== Proteome of Pseudomonas putida KT2440 strain HGL0834 grown on glucose minimal medium (1 to 227 of 2047) ==

Pseudomonas putida KT2440 is a soil bacterium used as a chassis for producing isoprenol, a precursor of aviation fuel. Isoprenol slows its growth, so strains were evolved in the laboratory to tolerate it. These are whole cells of strain HGL0834 grown in M9 minimal medium with glucose and no isoprenol.

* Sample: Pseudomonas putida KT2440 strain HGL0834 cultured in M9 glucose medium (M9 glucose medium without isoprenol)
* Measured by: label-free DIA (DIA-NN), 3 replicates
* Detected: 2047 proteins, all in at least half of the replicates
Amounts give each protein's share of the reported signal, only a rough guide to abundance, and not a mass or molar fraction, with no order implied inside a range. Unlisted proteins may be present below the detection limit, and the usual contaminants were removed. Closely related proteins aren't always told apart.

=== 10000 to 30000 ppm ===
* groEL (Chaperonin GroEL) [Q88N55]
* tufB (Elongation factor Tu-B) [Q88QN7]

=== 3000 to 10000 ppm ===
* aceE (Pyruvate dehydrogenase E1 component) [Q88QZ5]
* acnB (Aconitate hydratase B) [Q88KF1]
* adhP (alcohol dehydrogenase) [Q88G86]
* aldB-I (Aldehyde dehydrogenase) [Q88QE9]
* arcA (Arginine deiminase) [Q88P52]
* arcB (Ornithine carbamoyltransferase, catabolic) [Q88P53]
* atpA (ATP synthase subunit alpha) [Q88BX2]
* atpD (ATP synthase subunit beta) [Q88BX4]
* carB (Carbamoyl phosphate synthase large chain) [Q88DU6]
* clpB (Chaperone protein ClpB) [Q88Q71]
* dnaK (Chaperone protein DnaK) [Q88DU2]
* fliC (Flagellin) [Q88ES5]
* fusA (Elongation factor G 1) [Q88QN8]
* gltB (Glutamate synthase [NADPH] large chain) [Q88CV4]
* gtsA (Mannose/glucose ABC transporter, glucose-binding periplasmic protein) [Q88P38]
* htpG (Chaperone protein HtpG) [Q88FB9]
* hupB (DNA-binding protein HU-beta) [Q88KI7]
* idh (Isocitrate dehydrogenase [NADP]) [Q88FS1]
* ilvC (Ketol-acid reductoisomerase (NADP(+))) [Q88DZ0]
* lpdG (Dihydrolipoyl dehydrogenase) [Q88FB1]
* maeB (NADP-dependent malic enzyme) [Q88CU5]
* metK (S-adenosylmethionine synthase) [Q88D60]
* oadA [Q88C37]
* oprD (Basic-amino-acid specific porin OprD) [Q88NK1]
* oprF (Outer membrane porin F) [Q88L46]
* pnp (Polyribonucleotide nucleotidyltransferase) [Q88DW0]
* ppsA (Phosphoenolpyruvate synthase) [Q88L53]
* PP_2648 (Universal stress protein family) [Q88JK1]
* PP_3775 (Sarcosine oxidase) [Q88GE9]
* PP_3777 (Methyltransferase domain-containing protein) [Q88GE7]
* PP_3784 (Chorismatase FkbO/Hyg5-like N-terminal domain-containing protein) [Q88GE0]
* ptxD (Phosphonate dehydrogenase) [Q88HI1]
* purL (Phosphoribosylformylglycinamidine synthase) [Q88P16]
* pydX (dihydrouracil dehydrogenase (NAD(+))) [Q88FQ1]
* rplA (Large ribosomal subunit protein uL1) [Q88QP4]
* rplB (Large ribosomal subunit protein uL2) [Q88QN2]
* rplD (Large ribosomal subunit protein uL4) [Q88QN4]
* rplE (Large ribosomal subunit protein uL5) [Q88QM3]
* rplF (Large ribosomal subunit protein uL6) [Q88QM0]
* rpoA (DNA-directed RNA polymerase subunit alpha) [Q88QL1]
* rpoB (DNA-directed RNA polymerase subunit beta) [Q88QP2]
* rpoC (DNA-directed RNA polymerase subunit beta') [Q88QP1]
* rpsA (30S ribosomal protein S1) [Q88M03]
* rpsB (Small ribosomal subunit protein uS2) [Q88MI0]
* rpsD (Small ribosomal subunit protein uS4) [Q88QL2]
* rpsG (Small ribosomal subunit protein uS7) [Q88QN9]
* rpsH (Small ribosomal subunit protein uS8) [Q88QM1]
* rpsJ (Small ribosomal subunit protein uS10) [Q88QN6]
* sodB (Superoxide dismutase [Fe]) [Q88PD5]
* sucA (2-oxoglutarate dehydrogenase E1 component) [Q88FA9]
* sucC (Succinate--CoA ligase [ADP-forming] subunit beta) [Q88FB2]
* sucD (Succinate--CoA ligase [ADP-forming] subunit alpha) [Q88FB3]
* tig (Trigger factor) [Q88KJ1]
* tsaA (Thioredoxin peroxidase) [Q88NW9]
* tsf (Elongation factor Ts) [Q88MH9]
* yeaG (Protein kinase) [Q88QU0]

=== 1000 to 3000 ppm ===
* aapJ [Q88NB5]
* accC (Biotin carboxylase) [Q88QD6]
* aceF (Acetyltransferase component of pyruvate dehydrogenase complex) [Q88QZ6]
* acpP (Acyl carrier protein) [Q88LL5]
* acsA1 (Acetyl-coenzyme A synthetase 1) [Q88EH6]
* adk (Adenylate kinase) [P0A136]
* ahpC (Alkyl hydroperoxide reductase C) [Q88K52]
* alaS (Alanine--tRNA ligase) [Q88EI8]
* amaC (Aminotransferase) [Q88GX7]
* ansB (Glutaminase-asparaginase) [Q88K39]
* argG (Argininosuccinate synthase) [P59604]
* argH (Argininosuccinate lyase) [P59618]
* argS (Arginine--tRNA ligase) [Q88CU1]
* aspS (Aspartate--tRNA(Asp/Asn) ligase) [Q88NJ4]
* atpF (ATP synthase subunit b) [Q88BX0]
* atpG (ATP synthase gamma chain) [Q88BX3]
* bfr [Q88NX1]
* braC [Q88NR4]
* capB (Cold shock protein CapB) [Q88NV5]
* ccoP-I (Cbb3-type cytochrome c oxidase subunit) [Q88F46]
* clpA (ATP-dependent serine protease) [Q88FS5]
* clpX (ATP-dependent Clp protease ATP-binding subunit ClpX) [Q88KI9]
* cspA-II (Nucleic acid cold-shock chaperone) [Q88K29]
* cysI (Sulphite reductase hemoprotein, beta subunit) [Q88KB9]
* cysNC (Sulfate adenylyltransferase subunit 1) [Q88NA8]
* davD (Glutarate-semialdehyde dehydrogenase) [Q88RC0]
* deaD (ATP-dependent RNA helicase DeaD) [Q88LR1]
* dnaN (Beta sliding clamp) [P0A120]
* dppA-III (Dipeptide ABC transporter-periplasmic binding protein) [Q88PG5]
* dps (DNA-binding stress protein) [Q88NJ7]
* eda (2-dehydro-3-deoxy-phosphogluconate aldolase) [Q88P29]
* edd (Phosphogluconate dehydratase) [Q88P43]
* efp (Elongation factor P) [Q88LS0]
* eno (Enolase) [Q88MF9]
* etfA (Electron transfer flavoprotein subunit alpha) [Q88F97]
* etfB (Electron transfer flavoprotein subunit beta) [Q88F96]
* ettA (Energy-dependent translational throttle protein EttA) [Q88Q24]
* fabG (3-oxoacyl-[acyl-carrier-protein] reductase) [Q88LL6]
* fda [Q88D67]
* fliY (Periplasmic cystine-binding protein) [Q88RA6]
* fpr [Q88MD5]
* ftsZ (Cell division protein FtsZ) [Q59692]
* gap-1 [Q88P44]
* gap-2 [Q88KZ0]
* gdhB (NAD-specific glutamate dehydrogenase) [Q88L55]
* glnA (Glutamine synthetase) [Q88CY3]
* gltA (Citrate synthase) [Q88FA4]
* gltI (Glutamate / aspartate ABC transporter-periplasmic binding protein) [Q88NY2]
* glyA2 (Serine hydroxymethyltransferase 2) [Q88Q27]
* glyS (Glycine--tRNA ligase beta subunit) [Q88RR9]
* gmd (GDP-mannose 4,6-dehydratase) [Q88LX8]
* gpmI (2,3-bisphosphoglycerate-independent phosphoglycerate mutase) [Q88CX4]
* groES (Co-chaperonin GroES) [Q88N56]
* gtsD (Mannose/glucose ABC transporter-ATP binding subunit) [Q88P35]
* guaA (GMP synthase [glutamine-hydrolyzing]) [Q88P21]
* guaB (Inosine-5'-monophosphate dehydrogenase) [Q88P22]
* gyrA (DNA gyrase subunit A) [Q88M08]
* gyrB (DNA gyrase subunit B) [Q88RW6]
* hemN (Coproporphyrinogen-III oxidase) [Q88F35]
* hpf (Ribosome hibernation promoting factor) [P0A147]
* hslU (ATP-dependent protease ATPase subunit HslU) [Q88D27]
* hyuC (N-carbamoyl-beta-alanine amidohydrolase/allantoine amidohydrolase 2) [Q88FQ3]
* icd (Isocitrate dehydrogenase [NADP]) [Q88FS2]
* ileS (Isoleucine--tRNA ligase) [Q88Q92]
* ilvB [Q88DY8]
* ilvD (Dihydroxy-acid dehydratase) [Q88CQ2]
* ilvE (Branched-chain-amino-acid aminotransferase) [Q88H54]
* infB (Translation initiation factor IF-2) [Q88DV7]
* katG (Catalase-peroxidase) [Q88GQ0]
* kguE (Epimerase) [Q88HH8]
* kguK (2-ketogluconokinase) [Q88HH9]
* leuA (2-isopropylmalate synthase) [Q88P28]
* leuS (Leucine--tRNA ligase) [Q88DN1]
* lon-II (Lon protease) [Q88KI8]
* lptB (Lipopolysaccharide export system ATP-binding protein LptB) [Q88P99]
* lysS (Lysine--tRNA ligase) [Q88MS3]
* metF (Methylenetetrahydrofolate reductase) [Q88D51]
* ndk (Nucleoside diphosphate kinase) [Q88PK1]
* nrdA (Ribonucleoside-diphosphate reductase) [Q88NM8]
* nuoC (NADH-quinone oxidoreductase subunit C/D) [Q88FH5]
* nuoG (NADH-quinone oxidoreductase subunit G) [Q88FH2]
* nusA (Transcription termination/antitermination protein NusA) [Q88DV6]
* oprB-I (Carbohydrate-selective porin) [Q88P34]
* oprE (Outer-membrane porin E) [Q88R99]
* oprQ (Outer-membrane porin D) [Q88R66]
* pal (Peptidoglycan-associated lipoprotein) [P0A138]
* pepA (Probable cytosol aminopeptidase) [Q88P73]
* pepN (Aminopeptidase N) [Q88LB8]
* pgi2 (Glucose-6-phosphate isomerase 2) [Q88DW7]
* pgk (Phosphoglycerate kinase) [Q88D64]
* pgl (6-phosphogluconolactonase) [Q88P30]
* pheT (Phenylalanine--tRNA ligase beta subunit) [Q88K22]
* PP_0680 (endopeptidase La) [Q88Q18]
* PP_0763 (Medium-chain-fatty-acid CoA ligase) [Q88PT5]
* PP_0765 (Adhesin) [Q88PT3]
* PP_0766 (DUF1329 domain-containing protein) [Q88PT2]
* PP_0897 (Fumarate hydratase class I) [Q88PF3]
* PP_0985 [Q88P68]
* PP_1366 (Transcriptional regulator MvaT, P16 subunit) [Q88N50]
* PP_1478 (Xenobiotic reductase) [Q88MU0]
* PP_1661 (Dehydrogenase subunit) [Q88MB3]
* PP_1786 (Glycosyl transferase) [Q88LZ0]
* PP_1791 (Aldolase/synthase) [Q88LY5]
* PP_3443 (Glyceraldehyde-3-phosphate dehydrogenase) [Q88HB7]
* PP_4448 (Helicase HerA central domain-containing protein) [Q88EL4]
* PP_4473 (Aspartate kinase) [Q88EI9]
* PP_4867 (Branched-chain amino acid ABC transporter, periplasmic amino acid-binding protein (BraC-like)) [Q88DF8]
* PP_4870 (Azurin) [Q88DF5]
* PP_5007 (Polyhydroxyalkanoate granule-associated protein GA2) [Q88D21]
* PP_5395 (N(4)-bis(aminopropyl)spermidine synthase C-terminal domain-containing protein) [Q88BY9]
* prc (Tail-specific protease prc) [Q88M55]
* prlC (oligopeptidase A) [Q88RN3]
* proS (Proline--tRNA ligase) [Q88NK2]
* ptsP (phosphoenolpyruvate--protein phosphotransferase) [Q88CN5]
* purA (Adenylosuccinate synthetase) [Q88DD8]
* purB (Adenylosuccinate lyase) [Q88FR7]
* purH (Bifunctional purine biosynthesis protein PurH) [Q88DK3]
* pycA (Biotin carboxylase) [Q88C36]
* pydA (dihydrouracil dehydrogenase (NAD(+))) [Q88FQ0]
* pykA (Pyruvate kinase) [Q88N54]
* pyrG (CTP synthase) [Q88MG1]
* rho (Transcription termination factor Rho) [Q88CG7]
* ridA (Aminoacrylate/iminopropionate hydrolase/deaminase) [Q88C80]
* rne (Ribonuclease E) [Q88LM4]
* rplC (Large ribosomal subunit protein uL3) [Q88QN5]
* rplI (Large ribosomal subunit protein bL9) [Q88DF1]
* rplJ (Large ribosomal subunit protein uL10) [Q88QP3]
* rplK (Large ribosomal subunit protein uL11) [Q88QP5]
* rplL (Large ribosomal subunit protein bL12) [P0A157]
* rplM (Large ribosomal subunit protein uL13) [Q88N97]
* rplN (Large ribosomal subunit protein uL14) [Q88QM5]
* rplO (Large ribosomal subunit protein uL15) [Q88QL6]
* rplP (Large ribosomal subunit protein uL16) [Q88QM8]
* rplQ (Large ribosomal subunit protein bL17) [Q88QL0]
* rplR (Large ribosomal subunit protein uL18) [Q88QL9]
* rplS (Large ribosomal subunit protein bL19) [Q88MV3]
* rplT (Large ribosomal subunit protein bL20) [Q88K24]
* rplU (Large ribosomal subunit protein bL21) [Q88Q10]
* rplW (Large ribosomal subunit protein uL23) [Q88QN3]
* rplX (Large ribosomal subunit protein uL24) [Q88QM4]
* rplY (Large ribosomal subunit protein bL25) [Q88PX7]
* rpoD (RNA polymerase sigma factor RpoD) [Q88QU7]
* rpsC (Small ribosomal subunit protein uS3) [Q88QM9]
* rpsE (Small ribosomal subunit protein uS5) [Q88QL8]
* rpsF (Small ribosomal subunit protein bS6) [Q88DE8]
* rpsI (Small ribosomal subunit protein uS9) [Q88N96]
* rpsK (Small ribosomal subunit protein uS11) [P59374]
* rpsL (Small ribosomal subunit protein uS12) [Q88QP0]
* rpsM (Small ribosomal subunit protein uS13) [Q88QL3]
* rpsQ (Small ribosomal subunit protein uS17) [Q88QM6]
* rpsR (Small ribosomal subunit protein bS18) [Q88DE9]
* rpsS (Small ribosomal subunit protein uS19) [Q88QN1]
* rpsU (Small ribosomal subunit protein bS21) [P0A165]
* sdhA (Succinate dehydrogenase flavoprotein subunit) [Q88FA7]
* sdhB (Succinate dehydrogenase iron-sulfur subunit) [Q88FA8]
* secA (Protein translocase subunit SecA) [Q88N69]
* serA (D-3-phosphoglycerate dehydrogenase) [Q88CM5]
* spuD (Spermidine/putrescine ABC transporter-periplasmic subunit) [Q88CJ9]
* sucB (Dihydrolipoyllysine-residue succinyltransferase component of 2-oxoglutarate dehydrogenase complex) [Q88FB0]
* syrB (Syringomycin biosynthesis enzyme 2) [Q88GE1]
* thrC (Threonine synthase) [Q88MU7]
* tktA (Transketolase) [Q88D62]
* tolC (Agglutination protein) [Q88EE6]
* trpB (Tryptophan synthase beta chain) [Q88RP6]
* typA (Large ribosomal subunit assembly factor BipA) [Q88CY5]
* tyrB (Aminotransferase) [Q88LG1]
* valS (Valine--tRNA ligase) [Q88P76]
* ygaU (Potassium binding protein Kbp) [Q88R76]
* zwfA (Glucose-6-phosphate 1-dehydrogenase) [Q88P31]

Translation elongation factors, chaperones, RNA polymerase, ATP synthase and TCA-cycle enzymes lead the list, as expected for growing bacteria. Flagellin and the arginine deiminase pathway enzymes arcA and arcB are also among the most abundant proteins.